Whole-cell proteome of Saccharomyces cerevisiae expressing a tagged Rtn1 ER bait (1 to 255 of 2809)

Yeast cells expressing the ER-shaping reticulon Rtn1 with an affinity tag were grown in synthetic complete glucose medium and lysed. The lysate is the reference for ER membranes isolated through the tagged Rtn1.

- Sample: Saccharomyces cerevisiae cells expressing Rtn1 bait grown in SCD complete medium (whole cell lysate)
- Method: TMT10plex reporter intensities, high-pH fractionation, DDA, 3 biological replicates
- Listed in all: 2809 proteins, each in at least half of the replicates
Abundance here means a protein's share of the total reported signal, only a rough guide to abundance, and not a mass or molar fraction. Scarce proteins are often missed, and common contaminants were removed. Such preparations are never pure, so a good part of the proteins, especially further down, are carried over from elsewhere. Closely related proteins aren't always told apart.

1. CDC19 (Pyruvate kinase 1): 0.69%
2. FAS2 (Fatty acid synthase subunit alpha): 0.59%
3. FAS1 (Fatty acid synthase subunit beta): 0.59%
4. EFT1 (Elongation factor 2): 0.52%, usual location: cytoplasm
5. TEF1 (Elongation factor 1-alpha): 0.51%, usual location: cytoplasm and cytoskeleton
6. MET6 (5-methyltetrahydropteroyltriglutamate--homocysteine methyltransferase): 0.51%
7. VMA1 (V-type proton ATPase catalytic subunit A): 0.46%, usual location: vacuole
8. ACC1 (Acetyl-CoA carboxylase): 0.42%, usual location: cytoplasm and endoplasmic reticulum
9. STI1 (Heat shock protein STI1): 0.41%, usual location: cytoplasm
10. YEF3 (Elongation factor 3A): 0.41%, usual location: cytoplasm and cytosol
11. GRS1 (Glycine--tRNA ligase 1, mitochondrial): 0.39%, usual location: cytoplasm and mitochondrion
12. PFK1 (ATP-dependent 6-phosphofructokinase subunit alpha): 0.38%, usual location: cytoplasm and mitochondrion
13. VAS1 (Valine--tRNA ligase, mitochondrial): 0.36%, usual location: cytoplasm and mitochondrion
14. CYS4 (Cystathionine beta-synthase): 0.36%
15. URA2 (Multifunctional protein URA2): 0.34%, usual location: cytoplasm
16. HSP104 (Heat shock protein 104): 0.32%, usual location: cytoplasm and nucleus
17. SHM2 (Serine hydroxymethyltransferase, cytosolic): 0.31%, usual location: cytoplasm
18. RPL5 (Large ribosomal subunit protein uL18): 0.31%, usual location: cytoplasm and nucleus
19. PGK1 (Phosphoglycerate kinase): 0.3%, usual location: cytoplasm and mitochondrion
20. BFR1 (Nuclear segregation protein BFR1): 0.29%
21. PDC1 (Pyruvate decarboxylase isozyme 1): 0.29%, usual location: cytoplasm and nucleus
22. RPS3 (Small ribosomal subunit protein uS3): 0.29%, usual location: cytoplasm
23. PFK2 (ATP-dependent 6-phosphofructokinase subunit beta): 0.29%, usual location: cytoplasm and mitochondrion
24. GUS1 (Glutamate--tRNA ligase, cytoplasmic): 0.28%, usual location: cytoplasm and mitochondrion
25. ENO2 (Enolase 2): 0.27%, usual location: cytoplasm
26. ACO1 (Aconitate hydratase, mitochondrial): 0.27%, usual location: mitochondrion and cytoplasm
27. RPS4A (Small ribosomal subunit protein eS4A): 0.27%, usual location: cytoplasm
28. SCP160 (Protein SCP160): 0.26%, usual location: endoplasmic reticulum and nucleus
29. FBA1 (Fructose-bisphosphate aldolase): 0.26%
30. RPS16A (Small ribosomal subunit protein uS9A): 0.26%, usual location: cytoplasm
31. RPL10 (Large ribosomal subunit protein uL16): 0.26%, usual location: cytoplasm
32. NIP1 (Eukaryotic translation initiation factor 3 subunit C): 0.25%, usual location: cytoplasm
33. CHC1 (Clathrin heavy chain): 0.24%, usual location: cytoplasmic vesicle membrane and membrane
34. RPG1 (Eukaryotic translation initiation factor 3 subunit A): 0.24%, usual location: cytoplasm
35. SSC1 (Import motor subunit, mitochondrial): 0.24%, usual location: mitochondrion
36. ZUO1 (Zuotin): 0.24%, usual location: cytoplasm
37. RPS6A (Small ribosomal subunit protein eS6A): 0.23%, usual location: cytoplasm and nucleus
38. PAB1 (Polyadenylate-binding protein, cytoplasmic and nuclear): 0.23%, usual location: cytoplasm and nucleus
39. CDC48 (Cell division control protein 48): 0.23%, usual location: microsome and endoplasmic reticulum
40. ALA1 (Alanine--tRNA ligase, mitochondrial): 0.23%, usual location: cytoplasm and mitochondrion
41. ALD6 (Magnesium-activated aldehyde dehydrogenase, cytosolic): 0.22%, usual location: cytoplasm
42. KRS1 (Lysine--tRNA ligase, cytoplasmic): 0.22%, usual location: cytoplasm
43. RPL1A (Large ribosomal subunit protein uL1A): 0.22%, usual location: cytoplasm
44. SHM1 (Serine hydroxymethyltransferase, mitochondrial): 0.22%, usual location: mitochondrion
45. VMA2 (V-type proton ATPase subunit B): 0.22%, usual location: vacuole
46. SAH1 (Adenosylhomocysteinase): 0.21%
47. THR4 (Threonine synthase): 0.21%
48. MES1 (Methionine--tRNA ligase, cytoplasmic): 0.21%, usual location: cytoplasm
49. RRP5 (rRNA biogenesis protein RRP5): 0.21%, usual location: nucleus and nucleolus
50. GCN1 (eIF-2-alpha kinase activator GCN1): 0.21%, usual location: cytoplasm
51. STM1 (Suppressor protein STM1): 0.21%, usual location: cytoplasm and nucleus
52. PGI1 (Glucose-6-phosphate isomerase): 0.21%, usual location: cytoplasm and cytosol
53. RPS17A (Small ribosomal subunit protein eS17A): 0.21%, usual location: cytoplasm
54. CDC60 (Leucine--tRNA ligase, cytoplasmic): 0.21%, usual location: cytoplasm
55. CLU1 (Clustered mitochondria protein 1): 0.21%, usual location: cytoplasm
56. RPA190 (DNA-directed RNA polymerase I subunit RPA190): 0.21%, usual location: nucleus and nucleolus
57. THS1 (Threonine--tRNA ligase, cytoplasmic): 0.2%, usual location: cytoplasm
58. SSE1 (Heat shock protein homolog SSE1): 0.2%, usual location: cytoplasm
59. ARG1 (Argininosuccinate synthase): 0.2%, usual location: cytoplasm
60. HSP60 (Heat shock protein 60, mitochondrial): 0.2%, usual location: mitochondrion
61. NSR1 (Nuclear localization sequence-binding protein): 0.2%, usual location: nucleus and nucleolus
62. RPS20 (Small ribosomal subunit protein uS10): 0.2%, usual location: cytoplasm
63. FUN12 (Eukaryotic translation initiation factor 5B): 0.19%, usual location: cytoplasm
64. RPL3 (Large ribosomal subunit protein uL3): 0.19%, usual location: cytoplasm
65. RPL25 (Large ribosomal subunit protein uL23): 0.19%, usual location: cytoplasm
66. RPL20A (Large ribosomal subunit protein eL20A): 0.19%, usual location: cytoplasm
67. GUA1 (GMP synthase [glutamine-hydrolyzing]): 0.19%, usual location: cytoplasm and cytosol
68. DED1 (ATP-dependent RNA helicase DED1): 0.19%, usual location: cytoplasm
69. ZEO1 (Protein ZEO1): 0.19%, usual location: cell membrane
70. TAL1 (Transaldolase): 0.19%
71. RPL11A (Large ribosomal subunit protein uL5A): 0.18%, usual location: cytoplasm and nucleus
72. RPO21 (DNA-directed RNA polymerase II subunit RPB1): 0.18%, usual location: nucleus
73. ILS1 (Isoleucine--tRNA ligase, cytoplasmic): 0.18%, usual location: cytoplasm
74. RPP0 (Large ribosomal subunit protein uL10): 0.18%, usual location: cytoplasm
75. ADE57 (Bifunctional purine biosynthetic protein ADE5,7): 0.18%, usual location: cytoplasm
76. RPL35A (Large ribosomal subunit protein uL29A): 0.18%, usual location: cytoplasm
77. RPN1 (26S proteasome regulatory subunit RPN1): 0.17%
78. TIF1 (ATP-dependent RNA helicase eIF4A): 0.17%, usual location: cytoplasm
79. SOD1 (Superoxide dismutase [Cu-Zn]): 0.17%, usual location: cytoplasm and mitochondrion
80. HXK2 (Hexokinase-2): 0.17%
81. ADO1 (Adenosine kinase): 0.17%
82. NET1 (Nucleolar protein NET1): 0.17%, usual location: nucleus and nucleolus
83. YDR341C (Arginine--tRNA ligase, cytoplasmic): 0.17%, usual location: cytoplasm and cytosol
84. ABP1 (Actin-binding protein): 0.17%, usual location: cytoplasm and cytoskeleton
85. NEW1 ([NU+] prion formation protein 1): 0.17%, usual location: cytoplasm and nucleus
86. ARC1 (tRNA-aminoacylation cofactor ARC1): 0.17%, usual location: cytoplasm
87. RPS31 (Ubiquitin-ribosomal protein eS31 fusion protein): 0.17%, usual location: cytoplasm and nucleus
88. TIF4631 (Eukaryotic initiation factor 4F subunit p150): 0.17%, usual location: cytoplasm and p-body
89. SPT5 (Transcription elongation factor SPT5): 0.16%, usual location: nucleus and mitochondrion
90. GLT1 (Glutamate synthase [NADH]): 0.16%
91. KAR2 (Endoplasmic reticulum chaperone BiP): 0.16%, usual location: endoplasmic reticulum
92. NOP13 (Nucleolar protein 13): 0.16%, usual location: nucleus and nucleolus
93. TPS2 (Trehalose-phosphatase): 0.16%, usual location: cytoplasm
94. ADE3 (C-1-tetrahydrofolate synthase, cytoplasmic): 0.16%, usual location: cytoplasm and nucleus
95. ADE6 (Phosphoribosylformylglycinamidine synthase): 0.16%, usual location: cytoplasm
96. GPM1 (Phosphoglycerate mutase 1): 0.16%, usual location: cytoplasm and mitochondrion
97. TPI1 (Triosephosphate isomerase): 0.16%
98. RPL30 (Large ribosomal subunit protein eL30): 0.15%, usual location: cytoplasm
99. EDE1 (EH domain-containing and endocytosis protein 1): 0.15%, usual location: cytoplasm
100. MDN1 (Midasin): 0.15%, usual location: nucleus and nucleolus
101. PSA1 (Mannose-1-phosphate guanyltransferase): 0.15%, usual location: cytoplasm
102. DAK1 (Dihydroxyacetone kinase 1): 0.15%
103. FRS2 (Phenylalanine--tRNA ligase alpha subunit): 0.15%, usual location: cytoplasm
104. HIS7 (Imidazole glycerol phosphate synthase hisHF): 0.15%
105. RPN2 (26S proteasome regulatory subunit RPN2): 0.15%
106. ARO4 (Phospho-2-dehydro-3-deoxyheptonate aldolase, tyrosine-inhibited): 0.15%
107. UBA1 (Ubiquitin-activating enzyme E1 1): 0.15%, usual location: cytoplasm and nucleus
108. RPL14A (Large ribosomal subunit protein eL14A): 0.15%, usual location: cytoplasm
109. SSZ1 (Ribosome-associated complex subunit SSZ1): 0.15%, usual location: cytoplasm
110. TKL1 (Transketolase 1): 0.15%
111. OLA1 (Obg-like ATPase 1): 0.15%, usual location: cytoplasm
112. NOP58 (Nucleolar protein 58): 0.14%, usual location: nucleus and nucleolus
113. PDI1 (Protein disulfide-isomerase): 0.14%, usual location: endoplasmic reticulum
114. EIS1 (Eisosome protein 1): 0.14%, usual location: cytoplasmic granule and cell membrane
115. SSA1 (Heat shock protein SSA1): 0.14%, usual location: cytoplasm and secreted
116. SPA2 (Protein SPA2): 0.14%, usual location: cell tip
117. KGD1 (2-oxoglutarate dehydrogenase, mitochondrial): 0.14%, usual location: mitochondrion
118. CYS3 (Cystathionine gamma-lyase): 0.14%, usual location: cytoplasm
119. ARB1 (ABC transporter ATP-binding protein ARB1): 0.14%, usual location: cytoplasm and nucleus
120. OYE2 (NADPH dehydrogenase 2): 0.14%, usual location: cytoplasm and nucleus
121. NOP1 (rRNA 2'-O-methyltransferase fibrillarin): 0.14%, usual location: nucleus and nucleolus
122. HIS4 (Histidine biosynthesis trifunctional protein): 0.14%
123. CDC3 (Cell division control protein 3): 0.14%, usual location: membrane and bud neck
124. GLN4 (Glutamine--tRNA ligase): 0.14%
125. TPM1 (Tropomyosin-1): 0.13%, usual location: cytoplasm and cytoskeleton
126. TIF3 (Eukaryotic translation initiation factor 4B): 0.13%
127. NOC2 (Nucleolar complex protein 2): 0.13%, usual location: nucleus and nucleolus
128. HOM6 (Homoserine dehydrogenase): 0.13%
129. ARO2 (Chorismate synthase ARO2): 0.13%
130. SUB2 (ATP-dependent RNA helicase SUB2): 0.13%, usual location: nucleus
131. LSC2 (Succinate--CoA ligase [ADP-forming] subunit beta, mitochondrial): 0.13%, usual location: mitochondrion
132. CPA2 (Carbamoyl phosphate synthase arginine-specific large chain): 0.13%, usual location: cytoplasm
133. RPS26A (Small ribosomal subunit protein eS26A): 0.13%, usual location: cytoplasm
134. ACS2 (Acetyl-coenzyme A synthetase 2): 0.13%, usual location: cytoplasm and nucleus
135. ERG13 (Hydroxymethylglutaryl-CoA synthase): 0.13%
136. GLN1 (Glutamine synthetase): 0.13%, usual location: cytoplasm
137. RPL32 (Large ribosomal subunit protein eL32): 0.13%, usual location: cytoplasm
138. CCT5 (T-complex protein 1 subunit epsilon): 0.13%, usual location: cytoplasm
139. ARG5,6 (Protein ARG5,6, mitochondrial): 0.13%, usual location: mitochondrion
140. UGP1 (UTP--glucose-1-phosphate uridylyltransferase): 0.13%
141. INO1 (Inositol-3-phosphate synthase): 0.13%, usual location: cytoplasm
142. SUP35 (Eukaryotic peptide chain release factor GTP-binding subunit): 0.13%, usual location: cytoplasm
143. ADH1 (Alcohol dehydrogenase 1): 0.13%, usual location: cytoplasm
144. RSP5 (E3 ubiquitin-protein ligase RSP5): 0.12%, usual location: cytoplasm and nucleus
145. YOL098C (Uncharacterized protein YOL098C): 0.12%
146. SSA2 (Heat shock protein SSA2): 0.12%, usual location: cytoplasm and secreted
147. LSB3 (LAS seventeen-binding protein 3): 0.12%, usual location: cytoplasm
148. RPS8A (Small ribosomal subunit protein eS8A): 0.12%, usual location: cytoplasm
149. PRT1 (Eukaryotic translation initiation factor 3 subunit B): 0.12%, usual location: cytoplasm
150. SGT2 (Small glutamine-rich tetratricopeptide repeat-containing protein 2): 0.12%, usual location: cytoplasm
151. DBP2 (ATP-dependent RNA helicase DBP2): 0.12%, usual location: cytoplasm and nucleus
152. SRO9 (RNA-binding protein SRO9): 0.12%, usual location: cytoplasm
153. FRS1 (Phenylalanine--tRNA ligase beta subunit): 0.12%, usual location: cytoplasm
154. NOP7 (Pescadillo homolog): 0.12%, usual location: nucleus and nucleolus
155. VPS1 (Vacuolar protein sorting-associated protein 1): 0.12%, usual location: cytoplasm and cytoskeleton
156. CCT8 (T-complex protein 1 subunit theta): 0.12%, usual location: cytoplasm
157. IDP1 (Isocitrate dehydrogenase [NADP], mitochondrial): 0.12%, usual location: mitochondrion
158. TYS1 (Tyrosine--tRNA ligase, cytoplasmic): 0.12%, usual location: cytoplasm and nucleus
159. CCT3 (T-complex protein 1 subunit gamma): 0.12%, usual location: cytoplasm
160. LYS2 (L-2-aminoadipate reductase): 0.12%
161. SES1 (Serine--tRNA ligase, cytoplasmic): 0.12%, usual location: cytoplasm and cytosol
162. SPT6 (Transcription elongation factor SPT6): 0.12%, usual location: nucleus and chromosome
163. RSC8 (Chromatin structure-remodeling complex protein RSC8): 0.12%, usual location: nucleus
164. HOM2 (Aspartate-semialdehyde dehydrogenase): 0.12%, usual location: cytoplasm and cytosol
165. LEU1 (3-isopropylmalate dehydratase): 0.12%
166. RAS2 (Ras-like protein 2): 0.11%, usual location: cell membrane
167. HSC82 (ATP-dependent molecular chaperone HSC82): 0.11%, usual location: cytoplasm and mitochondrion
168. SEC53 (Phosphomannomutase): 0.11%, usual location: cytoplasm
169. COP1 (Coatomer subunit alpha): 0.11%, usual location: cytoplasm and Golgi
170. PUS1 (tRNA pseudouridine synthase 1): 0.11%, usual location: nucleus
171. MIS1 (C-1-tetrahydrofolate synthase, mitochondrial): 0.11%, usual location: mitochondrion
172. ADK1 (Adenylate kinase): 0.11%, usual location: cytoplasm and cytosol
173. ARO8 (Aromatic/aminoadipate aminotransferase 1): 0.11%, usual location: cytoplasm
174. DEF1 (RNA polymerase II degradation factor 1): 0.11%, usual location: cytoplasm and nucleus
175. ILV3 (Dihydroxy-acid dehydratase, mitochondrial): 0.11%, usual location: mitochondrion
176. FRD1 (Fumarate reductase 1): 0.11%, usual location: cytoplasm
177. DED81 (Asparagine--tRNA ligase, cytoplasmic): 0.11%, usual location: cytoplasm and cytosol
178. SAM1 (S-adenosylmethionine synthase 1): 0.11%
179. GUK1 (Guanylate kinase): 0.11%
180. ATP2 (ATP synthase subunit beta, mitochondrial): 0.11%, usual location: mitochondrion
181. RPL6B (Large ribosomal subunit protein eL6B): 0.11%, usual location: cytoplasm
182. IPP1 (Inorganic pyrophosphatase): 0.11%, usual location: cytoplasm
183. RPS18A (Small ribosomal subunit protein uS13A): 0.11%, usual location: cytoplasm
184. ILV2 (Acetolactate synthase catalytic subunit, mitochondrial): 0.11%, usual location: mitochondrion
185. MET5 (Sulfite reductase [NADPH] subunit beta): 0.11%, usual location: cytoplasm
186. YHR020W (Putative proline--tRNA ligase YHR020W): 0.11%
187. YRA1 (RNA annealing protein YRA1): 0.11%, usual location: nucleus
188. UBP6 (Ubiquitin carboxyl-terminal hydrolase 6): 0.11%
189. ATP1 (ATP synthase subunit alpha, mitochondrial): 0.1%, usual location: mitochondrion
190. OXP1 (5-oxoprolinase): 0.1%, usual location: cytoplasm
191. RPS15 (Small ribosomal subunit protein uS19): 0.1%, usual location: cytoplasm
192. NOP56 (Nucleolar protein 56): 0.1%, usual location: nucleus and nucleolus
193. LAT1 (Dihydrolipoyllysine-residue acetyltransferase component of pyruvate dehydrogenase complex, mitochondrial): 0.1%, usual location: mitochondrion
194. CBF5 (H/ACA ribonucleoprotein complex subunit CBF5): 0.1%, usual location: nucleus and nucleolus
195. VMA13 (V-type proton ATPase subunit H): 0.1%, usual location: vacuole
196. ENO1 (Enolase 1): 0.1%, usual location: cytoplasm
197. DPS1 (Aspartate--tRNA ligase, cytoplasmic): 0.1%, usual location: cytoplasm
198. RPA135 (DNA-directed RNA polymerase I subunit RPA135): 0.1%, usual location: nucleus and nucleolus
199. RVB2 (RuvB-like protein 2): 0.1%, usual location: nucleus and nucleoplasm
200. RPO31 (DNA-directed RNA polymerase III subunit RPC1): 0.1%, usual location: nucleus
201. ADE13 (Adenylosuccinate lyase): 0.1%
202. SAM2 (S-adenosylmethionine synthase 2): 0.1%
203. GLO3 (ADP-ribosylation factor GTPase-activating protein GLO3): 0.1%, usual location: Golgi
204. NMA111 (Pro-apoptotic serine protease NMA111): 0.099%, usual location: nucleus
205. RPL34B (Large ribosomal subunit protein eL34B): 0.099%, usual location: cytoplasm
206. ALD5 (Aldehyde dehydrogenase 5, mitochondrial): 0.099%, usual location: mitochondrion
207. GCN20 (Protein GCN20): 0.099%
208. TEF4 (Elongation factor 1-gamma 2): 0.099%, usual location: cytoplasm
209. APE2 (Aminopeptidase 2, mitochondrial): 0.099%, usual location: periplasm and cytoplasm
210. TMA19 (Translationally-controlled tumor protein homolog): 0.098%, usual location: cytoplasm and cytoskeleton
211. SCL1 (Proteasome subunit alpha type-1): 0.098%, usual location: cytoplasm and nucleus
212. YGR130C (Uncharacterized protein YGR130C): 0.098%
213. MLP1 (Protein MLP1): 0.097%, usual location: nucleus and nuclear pore complex
214. TRP5 (Tryptophan synthase): 0.097%
215. RPL16B (Large ribosomal subunit protein uL13B): 0.096%, usual location: cytoplasm
216. YNL247W (Cysteine--tRNA ligase): 0.096%
217. WRS1 (Tryptophan--tRNA ligase, cytoplasmic): 0.096%, usual location: cytoplasm
218. RPB2 (DNA-directed RNA polymerase II subunit RPB2): 0.096%, usual location: nucleus
219. PAN1 (Actin cytoskeleton-regulatory complex protein PAN1): 0.095%, usual location: cell membrane and endosome membrane
220. GRE3 (NADPH-dependent aldose reductase GRE3): 0.095%, usual location: cytoplasm and nucleus
221. GCD11 (Eukaryotic translation initiation factor 2 subunit gamma): 0.095%, usual location: cytoplasm and cytosol
222. RPS0A (Small ribosomal subunit protein uS2A): 0.095%, usual location: cytoplasm
223. GDH1 (NADP-specific glutamate dehydrogenase 1): 0.094%
224. ATP3 (ATP synthase subunit gamma, mitochondrial): 0.094%, usual location: mitochondrion
225. RPL19A (Large ribosomal subunit protein eL19A): 0.093%, usual location: cytoplasm
226. ZPR1 (Zinc finger chaperone ZPR1): 0.093%, usual location: cytoplasm and nucleus
227. HSP12 (12 kDa heat shock protein): 0.093%
228. EFB1 (Elongation factor 1-beta): 0.093%
229. PUP2 (Proteasome subunit alpha type-5): 0.093%, usual location: cytoplasm and nucleus
230. DYS1 (Deoxyhypusine synthase): 0.093%
231. MET10 (Sulfite reductase [NADPH] flavoprotein component): 0.092%
232. CPR6 (Peptidyl-prolyl cis-trans isomerase CPR6): 0.091%, usual location: cytoplasm
233. ACO2 (Homocitrate dehydratase, mitochondrial): 0.091%, usual location: mitochondrion
234. SER1 (Phosphoserine aminotransferase): 0.091%
235. NIC96 (Nucleoporin NIC96): 0.091%, usual location: nucleus and nuclear pore complex
236. ERG6 (Sterol 24-C-methyltransferase ERG6): 0.091%, usual location: microsome and mitochondrion
237. XRN1 (5'-3' exoribonuclease 1): 0.091%, usual location: cytoplasm and perinuclear region
238. EBP2 (rRNA-processing protein EBP2): 0.091%, usual location: nucleus and nucleolus
239. VIP1 (Inositol hexakisphosphate and diphosphoinositol-pentakisphosphate kinase): 0.09%, usual location: cytoplasm and cytoskeleton
240. RPL16A (Large ribosomal subunit protein uL13A): 0.09%, usual location: cytoplasm
241. RRP12 (Ribosomal RNA-processing protein 12): 0.09%, usual location: cytoplasm and nucleus
242. EGD1 (Nascent polypeptide-associated complex subunit beta-1): 0.09%, usual location: cytoplasm and nucleus
243. RPL18A (Large ribosomal subunit protein eL18A): 0.09%, usual location: cytoplasm
244. GPH1 (Glycogen phosphorylase): 0.09%, usual location: cytoplasm and cytosol
245. INP53 (Polyphosphatidylinositol phosphatase INP53): 0.089%, usual location: cytoplasm
246. FAA1 (Long-chain-fatty-acid--CoA ligase 1): 0.089%, usual location: lipid droplet and cell membrane
247. SEC14 (SEC14 cytosolic factor): 0.089%, usual location: Golgi and cytoplasm
248. CUE5 (Ubiquitin-binding protein CUE5): 0.088%, usual location: cytoplasm
249. ILV5 (Ketol-acid reductoisomerase, mitochondrial): 0.087%, usual location: mitochondrion
250. ARO1 (Pentafunctional AROM polypeptide): 0.087%, usual location: cytoplasm
251. SEC16 (COPII coat assembly protein SEC16): 0.086%, usual location: endoplasmic reticulum
252. CPR1 (Peptidyl-prolyl cis-trans isomerase): 0.086%, usual location: cytoplasm and nucleus
253. RNR4 (Ribonucleoside-diphosphate reductase small chain 2): 0.086%, usual location: nucleus
254. APA1 (Protein APA1): 0.086%, usual location: cytoplasm and nucleus
255. TOP2 (DNA topoisomerase 2): 0.086%, usual location: nucleus

Glycolytic enzymes, fatty acid synthase and translation elongation factors dominate, as is typical of yeast growing on glucose.